## Rattus norvegicus ATP8 – ATP synthase protein 8 [Q5UAJ5]

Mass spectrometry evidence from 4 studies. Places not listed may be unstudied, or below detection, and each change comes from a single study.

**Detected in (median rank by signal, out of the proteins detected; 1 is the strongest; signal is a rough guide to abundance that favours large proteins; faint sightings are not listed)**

• cerebellar white matter  rank 550 of 4900 (1 study)
• cerebellum molecular layer  rank 640 of 5100 (1 study)
• thymus  rank 900 of 3800 (1 study)
• Sertoli cells  rank 1200 of 4400 (1 study)
• spermatocytes  rank 1300 of 4300 (1 study)
• spermatids  rank 1800 of 4200 (1 study)
• neurointermediate lobe of pituitary  rank 2600 of 7800 (1 study)